Title: LIPI Lipase member I in Homo sapiens

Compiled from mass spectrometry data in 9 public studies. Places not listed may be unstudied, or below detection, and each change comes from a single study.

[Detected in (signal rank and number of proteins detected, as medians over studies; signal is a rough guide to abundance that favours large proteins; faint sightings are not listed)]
  sperm	rank 920 of 4000 (7 studies, 360 to 3000)
  MO3.13 cells	rank 900 of 1700 (1 study)
  A673 cells	rank 2400 of 6300 (1 study)